**Cricetulus griseus Ociad2 – OCIA domain containing 2**

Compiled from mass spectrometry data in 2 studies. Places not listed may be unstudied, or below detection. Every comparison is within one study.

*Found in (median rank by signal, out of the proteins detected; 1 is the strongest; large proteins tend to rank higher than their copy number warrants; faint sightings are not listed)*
CHO-K1GS cells: #2000 of 4700 (1 study)
CHO-K1 cells: #2600 of 5000 (2 studies, 2200 to 2900)

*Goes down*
stationary phase (168 h) vs exponential growth phase (96 h) [non-antibody-producing CHO-K1GS cells grown in shake-flask culture]: 5.6-fold (n=4)